# TG 18:2_40:6

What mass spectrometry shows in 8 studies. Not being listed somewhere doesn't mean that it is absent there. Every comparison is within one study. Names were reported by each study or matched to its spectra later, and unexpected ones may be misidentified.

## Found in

- blood plasma (Homo sapiens)	2 studies
- liver (Mus musculus)	2 studies
- blood serum (Homo sapiens)	1 study
- A549 cells (Homo sapiens)	1 study
- liver tumor (Mus musculus)	1 study

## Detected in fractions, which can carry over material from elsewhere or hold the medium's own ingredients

- SH-SY5Y cells, endolysosomes (Homo sapiens)	1 study

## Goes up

- TLR2 ligand (48 h) vs no ligand, both preloaded with acetylated LDL, in bone marrow-derived macrophages from male C57BL/6J mice: 1.7× (n=4)
- TLR3 ligand (48 h) vs no ligand, both preloaded with acetylated LDL, in bone marrow-derived macrophages from male C57BL/6J mice: 5× (n=4)
- TLR4 ligand (48 h) vs no ligand, both preloaded with acetylated LDL, in bone marrow-derived macrophages from male C57BL/6J mice: 6.2× (n=4)
- TLR7 ligand (48 h) vs no ligand, both preloaded with acetylated LDL, in bone marrow-derived macrophages from male C57BL/6J mice: 6.2× (n=4)
- high fat diet vs control diet, both PBS injected, in liver of adult male C57BL/6N mice: 4.6× (n=4)